**PF3D7_1402700 U2 snRNP-associated SURP motif-containing protein, putative in Plasmodium falciparum [A0A144A0W9]**

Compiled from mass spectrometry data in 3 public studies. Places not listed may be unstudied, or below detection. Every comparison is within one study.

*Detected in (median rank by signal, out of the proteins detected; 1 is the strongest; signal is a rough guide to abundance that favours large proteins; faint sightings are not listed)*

  gametocytes — #1400 of 4300 (1 study)
  asexual blood stage (Plasmodium falciparum with Homo sapiens) — #2100 of 5900 (1 study)
  cultured cells — #1900 of 3800 (2 studies)